## Danio rerio sccpdhb – Saccharopine dehydrogenase-like oxidoreductase

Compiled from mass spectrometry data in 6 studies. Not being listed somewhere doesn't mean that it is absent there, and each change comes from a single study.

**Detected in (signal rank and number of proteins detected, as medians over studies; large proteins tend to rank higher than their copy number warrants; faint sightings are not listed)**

• PAC2 cells — no. 1100 of 6400 (1 study)
• ventricle — no. 1200 of 5000 (1 study)
• atrium — no. 1400 of 5300 (1 study)
• liver — no. 1900 of 5200 (1 study)
• sperm — no. 1900 of 4700 (1 study)
• larva — no. 3100 of 6000 (1 study)
• larval trunk — no. 3100 of 5700 (1 study)

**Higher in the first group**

• day 14 (stationary phase) vs day 8 (exponential phase) — zebrafish PAC2 embryonic cell line cultured cells — 1.7-fold (n=4)
• day 28 (late stationary phase) vs day 4 (early exponential phase) — zebrafish PAC2 embryonic cell line cultured cells — 3.2-fold (n=3)
• day 18 (early stationary phase) vs day 7 (mid-exponential phase) — zebrafish PAC2 embryonic cell line cultured cells — 2.6-fold (n=3)